## Mouse heart metabolites at ZT23 after three weeks of daytime versus night-time restricted feeding

Male C57BL/6 mice had access to food only during the light phase (ZT0–12) or only during the dark phase (ZT12–24) for three weeks. Mice are nocturnal, so night feeding is their natural schedule. Hearts were collected at ZT23, just before lights on, when night-fed mice are finishing their feeding period and day-fed mice are about to start theirs. Polar metabolites were profiled by HILIC LC-MS in positive mode.

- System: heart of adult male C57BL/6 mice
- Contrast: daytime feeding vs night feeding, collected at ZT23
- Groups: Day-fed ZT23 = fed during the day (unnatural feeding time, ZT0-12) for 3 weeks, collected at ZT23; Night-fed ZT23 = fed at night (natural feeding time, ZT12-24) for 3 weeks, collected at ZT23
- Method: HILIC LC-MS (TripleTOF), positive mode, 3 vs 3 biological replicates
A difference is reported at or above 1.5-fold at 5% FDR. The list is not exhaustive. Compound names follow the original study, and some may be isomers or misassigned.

Of 103 compounds tested, 1 was higher and 1 lower in “Day-fed ZT23” than in “Night-fed ZT23”.

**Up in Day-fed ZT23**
N-alpha-Methylhistamine: 2.6x, 3/3 agree.

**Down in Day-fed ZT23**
4-Aminobenzoic acid: 2.5x, 3/3 agree.

N-alpha-methylhistamine, a histamine derivative, is higher in day-fed hearts. 4-Aminobenzoic acid, which can come from the diet or gut bacteria, is lower in day-fed hearts.